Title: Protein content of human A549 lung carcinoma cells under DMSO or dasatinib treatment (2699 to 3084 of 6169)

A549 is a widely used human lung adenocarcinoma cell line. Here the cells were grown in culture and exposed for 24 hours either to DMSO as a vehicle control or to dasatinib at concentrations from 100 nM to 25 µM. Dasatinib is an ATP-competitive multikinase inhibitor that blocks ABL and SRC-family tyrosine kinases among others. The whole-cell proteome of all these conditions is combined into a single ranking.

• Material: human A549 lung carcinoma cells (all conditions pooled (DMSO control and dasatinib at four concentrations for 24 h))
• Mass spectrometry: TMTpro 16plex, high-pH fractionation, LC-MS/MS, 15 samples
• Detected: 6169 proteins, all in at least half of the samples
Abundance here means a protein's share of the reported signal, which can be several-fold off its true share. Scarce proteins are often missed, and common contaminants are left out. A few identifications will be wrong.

• ENSA – Alpha-endosulfine	46 ppm
• POLD2 – DNA polymerase delta subunit 2	46 ppm
• NRAS – GTPase NRas	46 ppm
• PNPLA6 – Patatin-like phospholipase domain-containing protein 6	46 ppm
• NDUFB5 – NADH dehydrogenase [ubiquinone] 1 beta subcomplex subunit 5, mitochondrial	46 ppm
• CIP2A – Protein CIP2A	46 ppm
• UBE4B – Ubiquitin conjugation factor E4 B	46 ppm
• MRPS16 – Small ribosomal subunit protein bS16m	46 ppm
• NDUFA13 – NADH dehydrogenase [ubiquinone] 1 alpha subcomplex subunit 13	46 ppm
• WAPL – Wings apart-like protein homolog	46 ppm
• RABEP1 – Rab GTPase-binding effector protein 1	46 ppm
• UBL4A – Ubiquitin-like protein 4A	46 ppm
• NUDT4B/NUDT4 – Diphosphoinositol polyphosphate phosphohydrolase NUDT4B	46 ppm
• TBCC – Tubulin-specific chaperone C	46 ppm
• YTHDF1 – YTH domain-containing family protein 1	46 ppm
• RPRD1A – Regulation of nuclear pre-mRNA domain-containing protein 1A	46 ppm
• FAHD1 – Oxaloacetate tautomerase FAHD1, mitochondrial	45 ppm
• ITGA5 – Integrin alpha-5	45 ppm
• PWP2 – Periodic tryptophan protein 2 homolog	45 ppm
• UBR7 – Putative E3 ubiquitin-protein ligase UBR7	45 ppm
• CDC23 – Cell division cycle protein 23 homolog	45 ppm
• PYCR2 – Pyrroline-5-carboxylate reductase 2	45 ppm
• EPS15 – Epidermal growth factor receptor substrate 15	45 ppm
• MAP2K6 – Dual specificity mitogen-activated protein kinase kinase 6	45 ppm
• PRPSAP1 – Phosphoribosyl pyrophosphate synthase-associated protein 1	45 ppm
• ERBIN – Erbin	45 ppm
• SCAMP1 – Secretory carrier-associated membrane protein 1	45 ppm
• ABCF3 – ATP-binding cassette sub-family F member 3	45 ppm
• ANAPC1 – Anaphase-promoting complex subunit 1	45 ppm
• ATP6V0A1 – V-type proton ATPase 116 kDa subunit a 1	45 ppm
• PRRC2A – Protein PRRC2A	45 ppm
• RDH14 – Retinol dehydrogenase 14	45 ppm
• XRN1 – 5'-3' exoribonuclease 1	45 ppm
• BUD31 – Protein BUD31 homolog	45 ppm
• ORC3 – Origin recognition complex subunit 3	45 ppm
• LRPAP1 – Alpha-2-macroglobulin receptor-associated protein	45 ppm
• WDR26 – WD repeat-containing protein 26	45 ppm
• METTL3 – N(6)-adenosine-methyltransferase catalytic subunit METTL3	45 ppm
• LARP7 – La-related protein 7	45 ppm
• RAB8A – Ras-related protein Rab-8A	45 ppm
• MRPS35 – Small ribosomal subunit protein mS35	45 ppm
• USP3 – Ubiquitin carboxyl-terminal hydrolase 3	45 ppm
• EARS2 – Nondiscriminating glutamyl-tRNA synthetase EARS2, mitochondrial	45 ppm
• SLC16A1 – Monocarboxylate transporter 1	45 ppm
• PPP4R3A – Serine/threonine-protein phosphatase 4 regulatory subunit 3A	45 ppm
• VPS53 – Vacuolar protein sorting-associated protein 53 homolog	44 ppm
• MRPL27 – Large ribosomal subunit protein bL27m	44 ppm
• SPART – Spartin	44 ppm
• INTS13 – Integrator complex subunit 13	44 ppm
• ARF5 – ADP-ribosylation factor 5	44 ppm
• PEX14 – Peroxisomal membrane protein PEX14	44 ppm
• ANAPC5 – Anaphase-promoting complex subunit 5	44 ppm
• TGFBI – Transforming growth factor-beta-induced protein ig-h3	44 ppm
• COIL – Coilin	44 ppm
• EP300 – Histone acetyltransferase p300	44 ppm
• PDCD2L – Programmed cell death protein 2-like	44 ppm
• PFKL – ATP-dependent 6-phosphofructokinase, liver type	44 ppm
• GPD1L – Glycerol-3-phosphate dehydrogenase 1-like protein	44 ppm
• ZC3HAV1L – Zinc finger CCCH-type antiviral protein 1-like	44 ppm
• UEVLD – Ubiquitin-conjugating enzyme E2 variant 3	44 ppm
• RPP38 – Ribonuclease P protein subunit p38	44 ppm
• SRPRA – Signal recognition particle receptor subunit alpha	44 ppm
• ABRAXAS2 – BRISC complex subunit Abraxas 2	44 ppm
• RBM26 – RNA-binding protein 26	44 ppm
• ARFGAP3 – ADP-ribosylation factor GTPase-activating protein 3	44 ppm
• GDAP1 – Ganglioside-induced differentiation-associated protein 1	44 ppm
• MOB4 – MOB-like protein phocein	44 ppm
• ATP5F1D – ATP synthase F(1) complex subunit delta, mitochondrial	44 ppm
• TACO1 – Translational activator of cytochrome c oxidase 1	43 ppm
• CDH2 – Cadherin-2	43 ppm
• IMPDH1 – Inosine-5'-monophosphate dehydrogenase 1	43 ppm
• NEPRO – Nucleolus and neural progenitor protein	43 ppm
• RIPK1 – Receptor-interacting serine/threonine-protein kinase 1	43 ppm
• ARIH2 – E3 ubiquitin-protein ligase ARIH2	43 ppm
• TMEM263 – Transmembrane protein 263	43 ppm
• THEM6 – Protein THEM6	43 ppm
• SULT1A4/SULT1A3 – Sulfotransferase 1A4	43 ppm
• SAMHD1 – Deoxynucleoside triphosphate triphosphohydrolase SAMHD1	43 ppm
• FAM50A – Protein FAM50A	43 ppm
• PSMG1 – Proteasome assembly chaperone 1	43 ppm
• MRPL49 – Large ribosomal subunit protein mL49	43 ppm
• PDCL3 – Phosducin-like protein 3	43 ppm
• PACS1 – Phosphofurin acidic cluster sorting protein 1	43 ppm
• RER1 – Protein RER1	43 ppm
• SUZ12 – Polycomb protein SUZ12	43 ppm
• HELLS – Lymphoid-specific helicase	43 ppm
• RPP25L – Ribonuclease P protein subunit p25-like protein	43 ppm
• JAK1 – Tyrosine-protein kinase JAK1	43 ppm
• FNBP1L – Formin-binding protein 1-like	43 ppm
• SREK1 – Splicing regulatory glutamine/lysine-rich protein 1	43 ppm
• SPOUT1 – 28S rRNA (uridine-N(3))-methyltransferase	43 ppm
• NT5E – 5'-nucleotidase	43 ppm
• CLIC4 – Chloride intracellular channel protein 4	43 ppm
• THOC3 – THO complex subunit 3	42 ppm
• ITK – Tyrosine-protein kinase ITK/TSK	42 ppm
• RAB5A – Ras-related protein Rab-5A	42 ppm
• DLG1 – Disks large homolog 1	42 ppm
• TAGLN – Transgelin	42 ppm
• WDR3 – WD repeat-containing protein 3	42 ppm
• NOL8 – Nucleolar protein 8	42 ppm
• CLTB – Clathrin light chain B	42 ppm
• CCDC50 – Coiled-coil domain-containing protein 50	42 ppm
• TPX2 – Targeting protein for Xklp2	42 ppm
• NDRG3 – Protein NDRG3	42 ppm
• PPP1CB – Serine/threonine-protein phosphatase PP1-beta catalytic subunit	42 ppm
• LAMP2 – Lysosome-associated membrane glycoprotein 2	42 ppm
• CWC22 – Pre-mRNA-splicing factor CWC22 homolog	42 ppm
• ODR4 – Protein odr-4 homolog	42 ppm
• PIH1D1 – PIH1 domain-containing protein 1	42 ppm
• RAP1GDS1 – Rap1 GTPase-GDP dissociation stimulator 1	42 ppm
• DCUN1D1 – DCN1-like protein 1	42 ppm
• HGD – Homogentisate 1,2-dioxygenase	42 ppm
• NDUFA5 – NADH dehydrogenase [ubiquinone] 1 alpha subcomplex subunit 5	42 ppm
• ALG1 – Chitobiosyldiphosphodolichol beta-mannosyltransferase	42 ppm
• EDC3 – Enhancer of mRNA-decapping protein 3	42 ppm
• VIPAS39 – Spermatogenesis-defective protein 39 homolog	42 ppm
• ABHD10 – Palmitoyl-protein thioesterase ABHD10, mitochondrial	42 ppm
• EIF2B5 – Translation initiation factor eIF2B subunit epsilon	42 ppm
• RPRD2 – Regulation of nuclear pre-mRNA domain-containing protein 2	41 ppm
• PPP2R5C – Serine/threonine-protein phosphatase 2A 56 kDa regulatory subunit gamma isoform	41 ppm
• MOB1A/MOB1B – MOB kinase activator 1A	41 ppm
• PPP4R1 – Serine/threonine-protein phosphatase 4 regulatory subunit 1	41 ppm
• BICD2 – Protein bicaudal D homolog 2	41 ppm
• SDF2L1 – Stromal cell-derived factor 2-like protein 1	41 ppm
• PIN1 – Peptidyl-prolyl cis-trans isomerase NIMA-interacting 1	41 ppm
• LSM8 – U6 snRNA-associated Sm-like protein LSm8	41 ppm
• PGM2 – Phosphopentomutase	41 ppm
• NFX1 – Transcriptional repressor NF-X1	41 ppm
• CRIP2 – Cysteine-rich protein 2	41 ppm
• SRA1 – Steroid receptor RNA activator 1	41 ppm
• CDC27 – Cell division cycle protein 27 homolog	41 ppm
• POF1B – Protein POF1B	41 ppm
• ARPC1A – Actin-related protein 2/3 complex subunit 1A	41 ppm
• ABHD16A – Phosphatidylserine lipase ABHD16A	41 ppm
• SVIL – Supervillin	41 ppm
• ATP2B3 – Plasma membrane calcium-transporting ATPase 3	41 ppm
• CCNT1 – Cyclin-T1	41 ppm
• VTI1B – Vesicle transport through interaction with t-SNAREs homolog 1B	41 ppm
• PTDSS1 – Phosphatidylserine synthase 1	41 ppm
• WBP2 – WW domain-binding protein 2	41 ppm
• FYCO1 – FYVE and coiled-coil domain-containing protein 1	41 ppm
• LAMP1 – Lysosome-associated membrane glycoprotein 1	41 ppm
• PPFIA1 – Liprin-alpha-1	41 ppm
• ABCB7 – Iron-sulfur clusters transporter ABCB7, mitochondrial	41 ppm
• POLR1E – DNA-directed RNA polymerase I subunit RPA49	41 ppm
• HKDC1 – Hexokinase HKDC1	41 ppm
• SEC63 – Translocation protein SEC63 homolog	41 ppm
• TM9SF1 – Transmembrane 9 superfamily member 1	41 ppm
• FADD – FAS-associated death domain protein	41 ppm
• CRLF3 – Cytokine receptor-like factor 3	41 ppm
• KIF15 – Kinesin-like protein KIF15	41 ppm
• SLC4A2 – Anion exchange protein 2	41 ppm
• PDHX – Pyruvate dehydrogenase protein X component, mitochondrial	41 ppm
• TMEM97 – Sigma intracellular receptor 2	41 ppm
• EPHX2 – Bifunctional epoxide hydrolase 2	41 ppm
• PPP2R5E – Serine/threonine-protein phosphatase 2A 56 kDa regulatory subunit epsilon isoform	41 ppm
• TPMT – Thiopurine S-methyltransferase	40 ppm
• INTS2 – Integrator complex subunit 2	40 ppm
• FHOD1 – FH1/FH2 domain-containing protein 1	40 ppm
• TRAFD1 – TRAF-type zinc finger domain-containing protein 1	40 ppm
• MED13 – Mediator of RNA polymerase II transcription subunit 13	40 ppm
• GSDME – Gasdermin-E	40 ppm
• ACYP1 – Acylphosphatase-1	40 ppm
• RRM2 – Ribonucleoside-diphosphate reductase subunit M2	40 ppm
• EP400 – E1A-binding protein p400	40 ppm
• ARFGAP1 – ADP-ribosylation factor GTPase-activating protein 1	40 ppm
• RHOC – Rho-related GTP-binding protein RhoC	40 ppm
• ASB9 – Ankyrin repeat and SOCS box protein 9	40 ppm
• ACADSB – Short/branched chain specific acyl-CoA dehydrogenase, mitochondrial	40 ppm
• FKBP11 – Peptidyl-prolyl cis-trans isomerase FKBP11	40 ppm
• TIMM17B – Mitochondrial import inner membrane translocase subunit Tim17-B	40 ppm
• SSR3 – Translocon-associated protein subunit gamma	40 ppm
• POLE – DNA polymerase epsilon catalytic subunit A	40 ppm
• FGF2 – Fibroblast growth factor 2	40 ppm
• ANKRD28 – Serine/threonine-protein phosphatase 6 regulatory ankyrin repeat subunit A	40 ppm
• PTER – N-acetyltaurine hydrolase	40 ppm
• RPE – Ribulose-phosphate 3-epimerase	40 ppm
• MPZL1 – Myelin protein zero-like protein 1	40 ppm
• ATP5ME – ATP synthase F(0) complex subunit e, mitochondrial	40 ppm
• DMXL1 – DmX-like protein 1	40 ppm
• NFU1 – NFU1 iron-sulfur cluster scaffold homolog, mitochondrial	40 ppm
• OCRL – Inositol polyphosphate 5-phosphatase OCRL	40 ppm
• MAVS – Mitochondrial antiviral-signaling protein	40 ppm
• TMEM106B – Transmembrane protein 106B	40 ppm
• VPS45 – Vacuolar protein sorting-associated protein 45	40 ppm
• THOC7 – THO complex subunit 7	40 ppm
• POLDIP3 – Polymerase delta-interacting protein 3	40 ppm
• TFPI2 – Tissue factor pathway inhibitor 2	40 ppm
• TRMT11 – tRNA (guanine(10)-N(2))-methyltransferase TRMT11	40 ppm
• CGAS – Cyclic GMP-AMP synthase	40 ppm
• ALDOC – Fructose-bisphosphate aldolase C	40 ppm
• MYD88 – Myeloid differentiation primary response protein MyD88	40 ppm
• TCAF1 – TRPM8 channel-associated factor 1	39 ppm
• FAM162A – Protein FAM162A	39 ppm
• SBNO1 – Protein strawberry notch homolog 1	39 ppm
• HMG20A – High mobility group protein 20A	39 ppm
• CUTA – Protein CutA	39 ppm
• PTPRJ – Receptor-type tyrosine-protein phosphatase eta	39 ppm
• IRF2BP2 – Interferon regulatory factor 2-binding protein 2	39 ppm
• SRFBP1 – Serum response factor-binding protein 1	39 ppm
• MEAK7 – MTOR-associated protein MEAK7	39 ppm
• TGOLN2 – Trans-Golgi network integral membrane protein 2	39 ppm
• GPATCH1 – G patch domain-containing protein 1	39 ppm
• ITPRID2 – Protein ITPRID2	39 ppm
• C9orf78 – Splicing factor C9orf78	39 ppm
• CLEC3B – Tetranectin	39 ppm
• HERC2 – E3 ubiquitin-protein ligase HERC2	39 ppm
• GNL3L – Guanine nucleotide-binding protein-like 3-like protein	39 ppm
• MRPS6 – Small ribosomal subunit protein bS6m	39 ppm
• PDF – Peptide deformylase, mitochondrial	39 ppm
• ATP5MK – ATP synthase F(0) complex subunit k, mitochondrial	39 ppm
• MDN1 – Midasin	39 ppm
• SUGP2 – SURP and G-patch domain-containing protein 2	39 ppm
• TUBA1C – Tubulin alpha-1C chain	39 ppm
• TRAPPC2L – Trafficking protein particle complex subunit 2-like protein	39 ppm
• GPHN – Gephyrin	39 ppm
• CENPF – Centromere protein F	39 ppm
• UNC119B – Protein unc-119 homolog B	39 ppm
• ATP1B3 – Sodium/potassium-transporting ATPase subunit beta-3	39 ppm
• RECQL5 – ATP-dependent DNA helicase Q5	39 ppm
• SURF1 – Surfeit locus protein 1	39 ppm
• TMED5 – Transmembrane emp24 domain-containing protein 5	39 ppm
• LGALS8 – Galectin-8	39 ppm
• BPNT2 – Golgi-resident adenosine 3',5'-bisphosphate 3'-phosphatase	39 ppm
• TRAM1 – Translocating chain-associated membrane protein 1	38 ppm
• WASF2 – Actin-binding protein WASF2	38 ppm
• TRADD – Tumor necrosis factor receptor type 1-associated DEATH domain protein	38 ppm
• FAU – Ubiquitin-like FUBI-ribosomal protein eS30 fusion protein	38 ppm
• ZNFX1 – NFX1-type zinc finger-containing protein 1	38 ppm
• NSMCE2 – E3 SUMO-protein ligase NSE2	38 ppm
• METTL1 – tRNA (guanine-N(7)-)-methyltransferase	38 ppm
• POGZ – Pogo transposable element with ZNF domain	38 ppm
• BRD3 – Bromodomain-containing protein 3	38 ppm
• TRIOBP – TRIO and F-actin-binding protein	38 ppm
• SCLY – Selenocysteine lyase	38 ppm
• NTMT1 – N-terminal Xaa-Pro-Lys N-methyltransferase 1	38 ppm
• TTC19 – Tetratricopeptide repeat protein 19, mitochondrial	38 ppm
• WTAP – Pre-mRNA-splicing regulator WTAP	38 ppm
• PLCB3 – 1-phosphatidylinositol 4,5-bisphosphate phosphodiesterase beta-3	38 ppm
• RASSF2 – Ras association domain-containing protein 2	38 ppm
• PAK1IP1 – p21-activated protein kinase-interacting protein 1	38 ppm
• SIRT1 – NAD-dependent protein deacetylase sirtuin-1	38 ppm
• LAMTOR4 – Ragulator complex protein LAMTOR4	38 ppm
• EMC6 – ER membrane protein complex subunit 6	38 ppm
• WRAP53 – Telomerase Cajal body protein 1	38 ppm
• PIP4K2B – Phosphatidylinositol 5-phosphate 4-kinase type-2 beta	38 ppm
• DIAPH2 – Protein diaphanous homolog 2	38 ppm
• MED1 – Mediator of RNA polymerase II transcription subunit 1	38 ppm
• FCHO2 – F-BAR domain only protein 2	38 ppm
• GSPT2 – Eukaryotic peptide chain release factor GTP-binding subunit ERF3B	38 ppm
• RAB11FIP1 – Rab11 family-interacting protein 1	38 ppm
• KAT8 – Histone acetyltransferase KAT8	38 ppm
• NDUFA11 – NADH dehydrogenase [ubiquinone] 1 alpha subcomplex subunit 11	38 ppm
• DDRGK1 – DDRGK domain-containing protein 1	38 ppm
• ACSL4 – Long-chain-fatty-acid--CoA ligase 4	38 ppm
• MVD – Diphosphomevalonate decarboxylase	38 ppm
• GGT1/GGT3P/GGT2P – Glutathione hydrolase 1 proenzyme	38 ppm
• NUDCD2 – NudC domain-containing protein 2	38 ppm
• PPHLN1 – Periphilin-1	38 ppm
• PALS1 – Protein PALS1	38 ppm
• RIOX2 – Ribosomal oxygenase 2	38 ppm
• CNOT3 – CCR4-NOT transcription complex subunit 3	38 ppm
• ARFGAP2 – ADP-ribosylation factor GTPase-activating protein 2	38 ppm
• RAI1 – Retinoic acid-induced protein 1	37 ppm
• MAPK3 – Mitogen-activated protein kinase 3	37 ppm
• FTSJ1 – tRNA (cytidine(32)/guanosine(34)-2'-O)-methyltransferase	37 ppm
• CDK2 – Cyclin-dependent kinase 2	37 ppm
• EVPL – Envoplakin	37 ppm
• USP11 – Ubiquitin carboxyl-terminal hydrolase 11	37 ppm
• LLPH – Protein LLP homolog	37 ppm
• URB2 – Unhealthy ribosome biogenesis protein 2 homolog	37 ppm
• HBS1L – HBS1-like protein	37 ppm
• TARS2 – Threonine--tRNA ligase, mitochondrial	37 ppm
• ANTXR1 – Anthrax toxin receptor 1	37 ppm
• POLR3A – DNA-directed RNA polymerase III subunit RPC1	37 ppm
• IQGAP3 – Ras GTPase-activating-like protein IQGAP3	37 ppm
• GLYR1 – Cytokine-like nuclear factor N-PAC	37 ppm
• ALDH1A3 – Retinaldehyde dehydrogenase 3	37 ppm
• DAG1 – Dystroglycan 1	37 ppm
• MRPL32 – Large ribosomal subunit protein bL32m	37 ppm
• CA8 – Carbonic anhydrase-related protein	37 ppm
• BID – BH3-interacting domain death agonist	37 ppm
• PEX5 – Peroxisomal targeting signal 1 receptor	37 ppm
• DDX20 – Probable ATP-dependent RNA helicase DDX20	37 ppm
• CASK – Peripheral plasma membrane protein CASK	37 ppm
• OSBPL9 – Oxysterol-binding protein-related protein 9	37 ppm
• OXSM – 3-oxoacyl-[acyl-carrier-protein] synthase, mitochondrial	37 ppm
• LRP1 – Prolow-density lipoprotein receptor-related protein 1	37 ppm
• CWF19L1 – CWF19-like protein 1	37 ppm
• AMPD2 – AMP deaminase 2	37 ppm
• EPHB2 – Ephrin type-B receptor 2	37 ppm
• MFF – Mitochondrial fission factor	37 ppm
• GOLIM4 – Golgi integral membrane protein 4	37 ppm
• SF3B6 – Splicing factor 3B subunit 6	37 ppm
• PRKACB – cAMP-dependent protein kinase catalytic subunit beta	37 ppm
• TOLLIP – Toll-interacting protein	37 ppm
• STX8 – Syntaxin-8	37 ppm
• KCTD3 – BTB/POZ domain-containing protein KCTD3	37 ppm
• CHMP7 – Charged multivesicular body protein 7	37 ppm
• MBD3 – Methyl-CpG-binding domain protein 3	37 ppm
• UPF2 – Regulator of nonsense transcripts 2	37 ppm
• RNASEH2B – Ribonuclease H2 subunit B	37 ppm
• VRK1 – Serine/threonine-protein kinase VRK1	37 ppm
• CHMP3 – Charged multivesicular body protein 3	37 ppm
• ASPSCR1 – Tether containing UBX domain for GLUT4	37 ppm
• TPD52L1 – Tumor protein D53	37 ppm
• RSL24D1 – Probable ribosome biogenesis protein RLP24	36 ppm
• PTBP3 – Polypyrimidine tract-binding protein 3	36 ppm
• EMSY – BRCA2-interacting transcriptional repressor EMSY	36 ppm
• TEX10 – Testis-expressed protein 10	36 ppm
• UBE2E1 – Ubiquitin-conjugating enzyme E2 E1	36 ppm
• PBRM1 – Protein polybromo-1	36 ppm
• GNAI1 – Guanine nucleotide-binding protein G(i) subunit alpha-1	36 ppm
• NEK7/NEK6 – Serine/threonine-protein kinase Nek7	36 ppm
• XPC – DNA repair protein complementing XP-C cells	36 ppm
• ITPA – Inosine triphosphate pyrophosphatase	36 ppm
• EML1 – Echinoderm microtubule-associated protein-like 1	36 ppm
• GMPPA – Mannose-1-phosphate guanylyltransferase regulatory subunit alpha	36 ppm
• NGDN – Neuroguidin	36 ppm
• PLCG1 – 1-phosphatidylinositol 4,5-bisphosphate phosphodiesterase gamma-1	36 ppm
• INTS1 – Integrator complex subunit 1	36 ppm
• RNF114 – E3 ubiquitin-protein ligase RNF114	36 ppm
• APOL2 – Apolipoprotein L2	36 ppm
• NDUFB3 – NADH dehydrogenase [ubiquinone] 1 beta subcomplex subunit 3	36 ppm
• NELFE – Negative elongation factor E	36 ppm
• WDR74 – WD repeat-containing protein 74	36 ppm
• PITHD1 – PITH domain-containing protein 1	36 ppm
• RETREG3 – Reticulophagy regulator 3	36 ppm
• MRPL1 – Large ribosomal subunit protein uL1m	36 ppm
• CEP97 – Centrosomal protein of 97 kDa	36 ppm
• HMGN4 – High mobility group nucleosome-binding domain-containing protein 4	36 ppm
• CEP55 – Centrosomal protein of 55 kDa	36 ppm
• RABEP2 – Rab GTPase-binding effector protein 2	35 ppm
• WDR70 – WD repeat-containing protein 70	35 ppm
• UBE2S – Ubiquitin-conjugating enzyme E2 S	35 ppm
• SIRT3 – NAD-dependent protein deacetylase sirtuin-3, mitochondrial	35 ppm
• GATD3 – Glutamine amidotransferase-like class 1 domain-containing protein 3, mitochondrial	35 ppm
• FN3K – Fructosamine-3-kinase	35 ppm
• PEG10 – Retrotransposon-derived protein PEG10	35 ppm
• EEF2K – Eukaryotic elongation factor 2 kinase	35 ppm
• IAH1 – Isoamyl acetate-hydrolyzing esterase 1 homolog	35 ppm
• ATP6V1D – V-type proton ATPase subunit D	35 ppm
• MYL1/MYL3 – Myosin light chain 1/3, skeletal muscle isoform	35 ppm
• VPS33B – Vacuolar protein sorting-associated protein 33B	35 ppm
• PTGFRN – Prostaglandin F2 receptor negative regulator	35 ppm
• SSR1 – Translocon-associated protein subunit alpha	35 ppm
• KIF3A – Kinesin-like protein KIF3A	35 ppm
• LRRC41 – Leucine-rich repeat-containing protein 41	35 ppm
• GOLGA5 – Golgin subfamily A member 5	35 ppm
• RRAGA/RRAGB – Ras-related GTP-binding protein A	35 ppm
• PKN2 – Serine/threonine-protein kinase N2	35 ppm
• YTHDF2 – YTH domain-containing family protein 2	35 ppm
• SPATA20 – Spermatogenesis-associated protein 20	35 ppm
• TELO2 – Telomere length regulation protein TEL2 homolog	35 ppm
• ARFIP1 – Arfaptin-1	35 ppm
• HPF1 – Histone PARylation factor 1	35 ppm
• CEBPB – CCAAT/enhancer-binding protein beta	35 ppm
• DDX28 – Probable ATP-dependent RNA helicase DDX28	35 ppm
• ARFGEF1 – Brefeldin A-inhibited guanine nucleotide-exchange protein 1	35 ppm
• NARS2 – Asparaginyl-tRNA synthetase	35 ppm
• SH3BGRL3 – SH3 domain-binding glutamic acid-rich-like protein 3	35 ppm
• ZC3HC1 – Zinc finger C3HC-type protein 1	35 ppm
• SEMA3C – Semaphorin-3C	35 ppm
• EXOC6 – Exocyst complex component 6	35 ppm
• ZNF598 – E3 ubiquitin-protein ligase ZNF598	35 ppm
• L2HGDH – L-2-hydroxyglutarate dehydrogenase, mitochondrial	35 ppm
• MAGED1 – Melanoma-associated antigen D1	35 ppm
• CERS6/CERS5 – Ceramide synthase 6	35 ppm
• MNAT1 – CDK-activating kinase assembly factor MAT1	35 ppm
• NOL7 – U3 small nucleolar RNA-associated protein NOL7	35 ppm
• EIF2B2 – Translation initiation factor eIF2B subunit beta	35 ppm
• GGH – Gamma-glutamyl hydrolase	35 ppm
• KCMF1 – E3 ubiquitin-protein ligase KCMF1	35 ppm
• SCO2 – Protein SCO2 homolog, mitochondrial	35 ppm
• DDAH2 – Putative hydrolase DDAH2	35 ppm
• ARMCX3 – Armadillo repeat-containing X-linked protein 3	35 ppm
• PNKP – Bifunctional polynucleotide phosphatase/kinase	35 ppm
• TIMMDC1 – Complex I assembly factor TIMMDC1, mitochondrial	35 ppm
• UCHL3 – Ubiquitin carboxyl-terminal hydrolase isozyme L3	34 ppm
• VKORC1 – Vitamin K epoxide reductase complex subunit 1	34 ppm
• ECHDC1 – Ethylmalonyl-CoA decarboxylase	34 ppm
• TUBB4A – Tubulin beta-4A chain	34 ppm
• MRPL12 – Large ribosomal subunit protein bL12m	34 ppm
• RARS2 – Probable arginine--tRNA ligase, mitochondrial	34 ppm
• TRIP6 – Thyroid receptor-interacting protein 6	34 ppm
• ZFP14/ZFP30/ZFP82/… – Zinc finger protein 14 homolog	34 ppm